== Felis catus FMO1, Dimethylaniline monooxygenase ==

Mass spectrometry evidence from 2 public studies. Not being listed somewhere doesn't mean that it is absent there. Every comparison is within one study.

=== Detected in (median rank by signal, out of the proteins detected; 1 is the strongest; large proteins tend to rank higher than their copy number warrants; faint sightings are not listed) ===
• adipose tissue	rank 69 of 350 (1 study)
• renal cortex	rank 300 of 2600 (1 study)
• renal medulla	rank 400 of 2400 (1 study)